**Rattus norvegicus Hsd17b2, Estradiol 17-beta-dehydrogenase 2**

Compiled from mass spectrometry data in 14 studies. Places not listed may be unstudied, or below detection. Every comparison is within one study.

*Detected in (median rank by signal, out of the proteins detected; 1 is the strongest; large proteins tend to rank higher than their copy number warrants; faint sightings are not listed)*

  liver | rank 280 of 3000 (12 studies, middle half 190 to 420)
  primary hepatocytes | rank 440 of 2200 (1 study)

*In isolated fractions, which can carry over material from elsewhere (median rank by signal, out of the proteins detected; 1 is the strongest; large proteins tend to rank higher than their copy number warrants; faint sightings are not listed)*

  liver, microsomes | rank 370 of 5400 (1 study)

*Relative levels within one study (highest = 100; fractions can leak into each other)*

  liver 100

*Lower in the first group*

  ZSF1 obese HFpEF vs WKY control [liver of rats]: 3.3× (n=5)

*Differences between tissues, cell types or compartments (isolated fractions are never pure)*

  brain vs liver [Rattus norvegicus]: quantified only in liver (n=3)
  kidney vs liver [Rattus norvegicus]: quantified only in liver (n=3)
  testis vs liver [Rattus norvegicus]: quantified only in liver (n=3)